Homo sapiens Alpha-parvin (PARVA) (entries 1 to 279 of 837)

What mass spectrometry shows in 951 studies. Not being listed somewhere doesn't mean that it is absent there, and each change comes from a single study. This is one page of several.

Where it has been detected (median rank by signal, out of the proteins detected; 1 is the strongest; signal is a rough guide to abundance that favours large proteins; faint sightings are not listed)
lung microvascular endothelial cells  rank 25 of 4600 (1 study)
thoracic aorta  rank 290 of 6800 (1 study)
colon submucosa/wall  rank 200 of 3000 (1 study)
infrarenal aorta  rank 180 of 2300 (1 study)
femoral artery  rank 250 of 3600 (1 study)
carotid artery  rank 180 of 1200 (2 studies)
glomerulus  rank 210 of 1700 (4 studies, 190 to 1200)
umbilical artery  rank 120 of 500 (1 study)
carotid atherosclerotic plaque  rank 320 of 3000 (2 studies, 210 to 430)
cancer-associated fibroblasts  rank 480 of 6700 (2 studies, 220 to 750)
TIG-3 cells  rank 500 of 6700 (1 study)
glomeruli  rank 240 of 1200 (4 studies, 100 to 440)
visceral adipose tissue  rank 330 of 2300 (3 studies, 300 to 490)
pancreatic tumor  rank 620 of 7600 (3 studies, 600 to 630)
subcutaneous adipose tissue  rank 410 of 3100 (4 studies, 320 to 580)
gastric tumor stroma  rank 300 of 1500 (1 study)
nasal mucosa  rank 480 of 4000 (1 study)
uterosacral ligament  rank 240 of 870 (1 study)
K029A cells  rank 660 of 6600 (1 study)
HFFF2 cells  rank 670 of 6700 (1 study)
right atrial appendage  rank 510 of 3900 (1 study)
mitral valve  rank 360 of 1900 (2 studies, 350 to 360)
hepatic stellate cells  rank 670 of 6400 (1 study)
seminal vesicle  rank 360 of 1800 (1 study)
MRC-5 cells (Homo sapiens with Simian adenovirus Y25 with Severe acute respiratory syndrome coronavirus 2)  rank 660 of 5900 (1 study)
KGN cells  rank 560 of 4100 (3 studies, 510 to 650)
olfactory neuroepithelial cells  rank 470 of 2900 (1 study)
iPSC-derived astrocytes (Homo sapiens with JC polyomavirus)  rank 770 of 7600 (1 study)
lentoid bodies  rank 840 of 8700 (1 study)
olfactory mucosa  rank 530 of 3300 (1 study)
MRC-5 cells  rank 550 of 3500 (3 studies, 540 to 650)
liver sinusoidal endothelial cells  rank 800 of 6800 (1 study)
coronary artery smooth muscle cells  rank 580 of 3600 (2 studies, 530 to 630)
HFFF-TERT fibroblasts (Homo sapiens with Vaccinia virus)  rank 810 of 6900 (2 studies, 560 to 1000)
meibomian gland carcinoma cells  rank 600 of 3800 (1 study)
HFFF-TERT fibroblasts  rank 820 of 6900 (2 studies, 570 to 1100)
bone marrow stromal cells  rank 520 of 2800 (2 studies, 440 to 610)
osteoblasts  rank 830 of 7100 (1 study)
BT40 cells  rank 680 of 4600 (1 study)
kidney tubular epithelial cells  rank 960 of 9200 (1 study)
trigeminal ganglion  rank 480 of 2300 (1 study)
dermal lymphatic endothelial cells  rank 690 of 4600 (1 study)
left ventricle myocardium  rank 530 of 2700 (3 studies, 520 to 530)
SNU-423 cells  rank 830 of 6600 (1 study)
right ventricle myocardium  rank 540 of 2600 (1 study)
skin fibroblasts  rank 690 of 4100 (9 studies, middle half 610 to 1000)
bone marrow mesenchymal stromal cells  rank 750 of 4800 (2 studies, 620 to 880)
ovary  rank 650 of 3600 (2 studies, 570 to 730)
cartilage chondrocytes  rank 610 of 3100 (1 study)
MDA-MB-231-LM2 cells  rank 830 of 5600 (1 study)
mural thrombus  rank 460 of 1700 (1 study)
iPSC-derived retinal pigment epithelium  rank 980 of 7600 (1 study)
ERα-CALUX cells  rank 780 of 4700 (1 study)
kidney tubules  rank 810 of 5000 (1 study)
prostate  rank 580 of 2500 (4 studies, 270 to 1800)
bone marrow mesenchymal progenitor cells  rank 680 of 3500 (1 study)
appendix  rank 520 of 2000 (1 study)
iPSC-derived myoblasts  rank 880 of 5700 (1 study)
dental pulp stem cells  rank 790 of 4400 (1 study)
tumor  rank 940 of 6200 (1 study)
fibroblastic foci  rank 540 of 2000 (2 studies, 440 to 630)
fibroblasts (Homo sapiens with Murine respirovirus)  rank 1000 of 7300 (1 study)
adipose-derived stem cells  rank 670 of 3100 (1 study)
bone marrow mesenchymal stem cells  rank 910 of 5500 (2 studies, 700 to 1100)
iris  rank 650 of 2800 (1 study)
myoblasts  rank 640 of 2700 (2 studies, 470 to 800)
bone marrow stromal stem cells  rank 750 of 3700 (1 study)
cardiac fibroblasts  rank 700 of 3200 (2 studies, 590 to 820)
breast  rank 820 of 4200 (4 studies, 570 to 1100)
placental villi (Homo sapiens with Zika virus)  rank 710 of 3200 (1 study)
HFFF-TERT fibroblasts (Homo sapiens with human cytomegalovirus)  rank 960 of 5800 (1 study)
kidney tubulointerstitium  rank 1000 of 6800 (1 study)
liver spheroids  rank 980 of 5900 (1 study)
myoblasts (Homo sapiens with Zika virus)  rank 730 of 3300 (1 study)
ARPE-19 cells  rank 1000 of 6600 (2 studies, 590 to 1500)
left atrium  rank 940 of 5300 (1 study)
mammary epithelial and breast cancer cell lines  rank 850 of 4300 (1 study)
colon  rank 860 of 4300 (8 studies, middle half 490 to 1300)
placental villi  rank 740 of 3200 (1 study)
dermal fibroblasts  rank 960 of 5300 (10 studies, middle half 800 to 1000)
HPNE cells  rank 920 of 4900 (1 study)
menstrual blood-derived mesenchymal stem cells  rank 470 of 1300 (1 study)
articular chondrocytes  rank 1100 of 7200 (1 study)
synovial fibroblasts  rank 860 of 4100 (2 studies, 840 to 880)
mesenchymal stem cells  rank 940 of 4800 (4 studies, 580 to 1200)
fibroblasts  rank 1000 of 5700 (6 studies, 540 to 1800)
HFF-1 cells  rank 930 of 4700 (4 studies, 810 to 1100)
lymph node perfusate  rank 520 of 1500 (1 study)
PANC-1 and stellate cell co-culture  rank 640 of 2200 (1 study)
valve interstitial cells  rank 1200 of 7600 (1 study)
astrocytes (Homo sapiens with Severe acute respiratory syndrome coronavirus 2)  rank 1000 of 5600 (1 study)
EA.hy926 cells  rank 1200 of 7900 (2 studies, 820 to 1600)
hTERT-BJ-5ta fibroblasts  rank 670 of 2300 (1 study)
kidney cortex  rank 950 of 4600 (2 studies, 840 to 1100)
adipocytes  rank 850 of 3700 (2 studies, 570 to 1100)
HFF-1 cells (Homo sapiens with Human betaherpesvirus 5)  rank 1000 of 5100 (1 study)
pericytes (Homo sapiens with Human immunodeficiency virus 1 with Severe acute respiratory syndrome coronavirus 2)  rank 1200 of 6500 (1 study)
fibroblasts (Homo sapiens with human cytomegalovirus)  rank 1200 of 6600 (1 study)
SK-OV-3 cells  rank 1000 of 4800 (3 studies, 690 to 1100)
cholangiocytes  rank 1300 of 7500 (1 study)
RPE1 cells  rank 980 of 4600 (3 studies, 790 to 1000)
IMR-90 cells  rank 1300 of 7500 (1 study)
cultured adipocytes  rank 1100 of 6000 (1 study)
endothelial colony forming cells  rank 1300 of 8300 (1 study)
SW1990 cells  rank 1200 of 7000 (1 study)
HUVEC  rank 1100 of 6000 (7 studies, 710 to 2000)
HFE145 cells  rank 720 of 2400 (1 study)
Tig120 fibroblasts  rank 870 of 3500 (1 study)
ileum  rank 890 of 3500 (1 study)
differentiated neural progenitor cells  rank 1200 of 5900 (1 study)
heart left ventricle  rank 830 of 3100 (5 studies, 700 to 1600)
PNT1A cells  rank 1100 of 5300 (1 study)
colorectal tumor  rank 960 of 4000 (5 studies, 740 to 1900)
astrocytes (Homo sapiens with Human immunodeficiency virus 1 with Severe acute respiratory syndrome coronavirus 2)  rank 1100 of 5600 (1 study)
SNU-387 cells  rank 1200 of 6300 (2 studies, 1000 to 1400)
CHME3 cells  rank 940 of 3800 (1 study)
placenta barrier model  rank 1300 of 7000 (1 study)
endometrial stromal cells  rank 550 of 1300 (1 study)
pericytes  rank 1200 of 6500 (1 study)
colon mucosa  rank 940 of 3700 (4 studies, 550 to 1500)
BJ-5ta cells  rank 1200 of 6400 (1 study)
BJ fibroblasts  rank 770 of 2500 (1 study)
HFF-1 cells (Homo sapiens with Monkeypox virus)  rank 860 of 3000 (1 study)
testis  rank 1200 of 5700 (1 study)
cardiac endothelial cells  rank 1400 of 8400 (1 study)
BLM cells  rank 1400 of 7700 (1 study)
SKOV3-IP1 cells  rank 1200 of 6300 (1 study)
paraganglioma  rank 930 of 3500 (1 study)
interventricular septum  rank 1200 of 5400 (1 study)
pancreatic neuroendocrine neoplasm  rank 1300 of 7000 (1 study)
WI-38 cells  rank 800 of 2500 (1 study)
blood outgrowth endothelial cells  rank 1500 of 8300 (1 study)
synovial membrane  rank 1300 of 7000 (1 study)
mesangial cells  rank 1300 of 6800 (1 study)
brown adipocytes  rank 890 of 3100 (1 study)
NCH82 cells  rank 830 of 2600 (1 study)
right atrium  rank 1200 of 5200 (2 studies, 990 to 1400)
myotubes  rank 820 of 2500 (3 studies, 470 to 1200)
lung endothelial cells  rank 1500 of 8500 (1 study)
ovarian tumor  rank 1400 of 7300 (3 studies, 1300 to 1600)
tonsil  rank 1200 of 5000 (1 study)
aortic valve  rank 1000 of 3800 (1 study)
gingival fibroblasts (Homo sapiens with Human alphaherpesvirus 1)  rank 1200 of 5200 (1 study)
left ventricle  rank 1200 of 5000 (5 studies, 720 to 1700)
A549-hACE2 cells (Homo sapiens with Severe acute respiratory syndrome coronavirus 2)  rank 1400 of 6700 (1 study)
lung tumor  rank 1100 of 4700 (5 studies, 990 to 1800)
A549-hACE2 cells  rank 1400 of 6700 (1 study)
rectal cancer  rank 1100 of 4000 (1 study)
liver metastasis  rank 1400 of 7000 (1 study)
OE19 cells  rank 950 of 3200 (1 study)
bile duct  rank 1100 of 4600 (1 study)
pericytes (Homo sapiens with Severe acute respiratory syndrome coronavirus 2)  rank 1400 of 6500 (1 study)
trophectoderm stem cells  rank 930 of 3000 (1 study)
lung  rank 960 of 3200 (10 studies, middle half 900 to 1400)
anus  rank 860 of 2600 (1 study)
LM2 cells  rank 1500 of 7400 (1 study)
kidney endothelial cells  rank 1600 of 8500 (1 study)
cytotrophoblast progenitor cells  rank 920 of 2900 (1 study)
RCC4 cells  rank 1400 of 6300 (1 study)
SK-MEL-147 cells  rank 1500 of 8000 (1 study)
iPSC-derived cardiac cells  rank 1400 of 6800 (1 study)
DAOY cells  rank 1300 of 5900 (2 studies, 1300 to 1400)
mammary gland  rank 540 of 950 (1 study)
kidney  rank 980 of 3200 (7 studies, 630 to 1200)
astrocytes  rank 1200 of 4800 (2 studies, 730 to 1700)
LPS141 cells  rank 1400 of 6600 (1 study)
podocytes  rank 910 of 2700 (2 studies, 700 to 1100)
temporal artery  rank 1100 of 4200 (1 study)
stem cell-derived cardiomyocyte aggregates  rank 1100 of 4000 (1 study)
pancreatic stellate cells  rank 1200 of 4200 (1 study)
iPSC-derived cardioids  rank 1200 of 4600 (1 study)
jejunal mucosa  rank 1400 of 6400 (1 study)
SUIT-2.028 cells  rank 750 of 1700 (1 study)
liver endothelial cells  rank 1700 of 8400 (1 study)
LX-2 cells  rank 1500 of 7300 (2 studies, 1200 to 1900)
occipital artery  rank 1200 of 4200 (1 study)
exocrine pancreas parenchyma  rank 900 of 2500 (1 study)
heart  rank 1100 of 3500 (4 studies, 650 to 1800)
GAMG cells  rank 1500 of 7000 (2 studies, 1300 to 1800)
umbilical vein endothelial cells  rank 1300 of 5400 (5 studies, 480 to 3100)
transplanted colon organoids  rank 1300 of 4700 (1 study)
brain endothelial cells  rank 1700 of 8500 (1 study)
skull bone marrow  rank 1200 of 4300 (1 study)
skin  rank 1100 of 3200 (10 studies, middle half 990 to 1200)
exocrine pancreas  rank 1400 of 5800 (2 studies, 1300 to 1600)
NCI-H1975 cells  rank 1700 of 7900 (1 study)
cancer cell lines  rank 1500 of 6600 (1 study)
U-87 MG cells  rank 1400 of 5200 (4 studies, 920 to 2000)
sural nerve  rank 580 of 920 (1 study)
A1847 cells  rank 1300 of 4400 (1 study)
aortic endothelial cells  rank 1500 of 6100 (2 studies, 1200 to 1800)
colorectal cancer organoids  rank 1500 of 6200 (3 studies, 1100 to 2500)
LS1034 cells  rank 1700 of 7900 (1 study)
myocardium  rank 1000 of 2800 (1 study)
Hs 578T cells  rank 1500 of 5600 (2 studies, 1300 to 1600)
duodenum  rank 710 of 1300 (2 studies, 540 to 880)
skeletal muscle myotubes  rank 1100 of 3400 (2 studies, 1000 to 1200)
SGBS preadipocytes  rank 990 of 2600 (1 study)
WM239A cells  rank 1700 of 7200 (1 study)
neural stem cells  rank 1800 of 8400 (2 studies, 1500 to 2100)
adrenal medulla  rank 960 of 2400 (1 study)
liver  rank 1400 of 4800 (18 studies, middle half 1100 to 1700)
BeWo b30 cells  rank 1200 of 4000 (1 study)
low-grade serous ovarian carcinoma cell lines  rank 1500 of 5500 (1 study)
WPMY-1 cells  rank 1100 of 3100 (1 study)
left atrial appendage  rank 940 of 2200 (1 study)
hepatocyte-like cells  rank 1200 of 3300 (1 study)
iPSC-derived cardiomyocytes  rank 1400 of 4600 (8 studies, middle half 1000 to 1600)
foreskin fibroblasts  rank 1100 of 3000 (3 studies, 770 to 1100)
metastatic tumor  rank 920 of 2100 (1 study)
iPSC-derived astrocytes  rank 1700 of 6900 (3 studies, 1400 to 3300)
brain microvascular endothelial cells  rank 1400 of 4900 (5 studies, 1100 to 2200)
AC16 cells  rank 1600 of 6500 (2 studies, 1500 to 1800)
epiretinal membrane  rank 700 of 1200 (1 study)
SiHa cells (Homo sapiens with Human papillomavirus type 16)  rank 1300 of 3900 (1 study)
SK-MEL-2 cells  rank 1700 of 6600 (1 study)
RD cells  rank 1800 of 7700 (2 studies, 1500 to 2100)
iPSC-derived endothelial cells  rank 1700 of 6700 (1 study)
LS180 cells  rank 2200 of 11000 (1 study)
MO3.13 cells  rank 1000 of 2600 (2 studies, 880 to 1200)
dermis  rank 1000 of 2500 (2 studies, 950 to 1100)
Hs68 cells  rank 710 of 1200 (1 study)
endothelial cells  rank 1400 of 4300 (1 study)
DKFZ-BT40 cells  rank 1600 of 5600 (1 study)
HEK293A cells  rank 1400 of 4400 (1 study)
HaCaT cells  rank 1900 of 8400 (3 studies, 1900 to 2500)
SW1710 cells  rank 1100 of 2500 (1 study)
pancreatic stroma  rank 950 of 2000 (1 study)
PANC-1 cells  rank 1700 of 6200 (6 studies, 740 to 2800)
limbal epithelial stem cells  rank 1400 of 4100 (1 study)
adrenal gland  rank 1700 of 6300 (3 studies, 790 to 1800)
SK-BR-3 cells  rank 1600 of 5600 (3 studies, 1300 to 2900)
MDA-MB-231 cells  rank 1500 of 4700 (32 studies, middle half 1200 to 1800)
Patu-T cells  rank 1100 of 2800 (1 study)
PC-3 cells  rank 1700 of 6400 (9 studies, middle half 1700 to 2100)
Ishikawa cells  rank 1600 of 5400 (2 studies, 1200 to 2000)
dermal microvascular endothelial cells  rank 1800 of 6700 (2 studies, 1000 to 2600)
jejunal enteroids  rank 1800 of 6700 (1 study)
cervical squamous cell carcinoma cells  rank 1700 of 6300 (1 study)
T24 cells  rank 1500 of 4400 (4 studies, 680 to 1800)
HFFF2 cells (Homo sapiens with Human betaherpesvirus 5)  rank 1800 of 6800 (1 study)
U2OS cells  rank 1800 of 6400 (15 studies, middle half 1400 to 1900)
thyroid  rank 1000 of 2000 (2 studies, 920 to 1100)
triple-negative breast cancer cells  rank 1100 of 2300 (1 study)
head and neck squamous cell carcinoma tumor  rank 2100 of 9200 (1 study)
HLE-B3 cells  rank 1500 of 4600 (1 study)
bronchial epithelial cells  rank 1600 of 5500 (1 study)
H4 cells  rank 1600 of 5100 (1 study)
pancreatic cancer cell lines  rank 1300 of 3500 (1 study)
HFFF-TERT fibroblasts (Homo sapiens with Human betaherpesvirus 5)  rank 1900 of 7000 (2 studies, 1600 to 2100)
HT-29 cells  rank 1900 of 7500 (5 studies, 1600 to 3500)
coronary artery endothelial cells  rank 1400 of 3900 (4 studies, 820 to 2200)
bronchial epithelial cells (Homo sapiens with Severe acute respiratory syndrome-related coronavirus)  rank 1700 of 5400 (1 study)
meninges  rank 1200 of 2800 (2 studies, 1000 to 1300)
786-O cells  rank 920 of 1600 (1 study)
bronchial epithelial cells (Homo sapiens with Severe acute respiratory syndrome coronavirus 2)  rank 1700 of 5400 (1 study)
neuroepithelial stem cells  rank 1300 of 3200 (1 study)
SU.86.86 cells  rank 2000 of 7900 (1 study)
HSMM-C3 cells  rank 1500 of 4100 (1 study)
lymph node  rank 1000 of 2000 (1 study)
HMEC-1 cells  rank 1300 of 3300 (1 study)
retinal pigment epithelium  rank 1900 of 7100 (1 study)
teratoma  rank 1300 of 3400 (1 study)
HPAF-II cells  rank 1600 of 4900 (1 study)
SK-MEL-28 cells  rank 1900 of 7000 (2 studies, 1700 to 2100)
HMC3 cells  rank 2100 of 8100 (2 studies, 830 to 3300)
giant cell tumor of bone cells  rank 1900 of 7000 (1 study)
kidney organoids  rank 1400 of 3800 (2 studies, 1100 to 1800)
A549 cells (Homo sapiens with Influenza B virus)  rank 1700 of 5300 (1 study)
glioma stem cells  rank 2000 of 7000 (3 studies, 1300 to 2900)
A431 cells  rank 1800 of 6200 (4 studies, 1500 to 3800)
NCI-H1568 cells  rank 2000 of 7200 (1 study)
gastric cancer cell lines  rank 2000 of 7500 (1 study)
A-498 cells  rank 2000 of 7400 (1 study)
HaCaT cells (Homo sapiens with Human alphaherpesvirus 1)  rank 1800 of 5800 (1 study)
HT-1080 cells  rank 1900 of 6600 (4 studies, 1700 to 2600)
SaOS-2 cells  rank 1700 of 5400 (2 studies)
meningioma  rank 950 of 1600 (2 studies, 610 to 1300)
A549 cells  rank 1900 of 6400 (25 studies, middle half 1700 to 2100)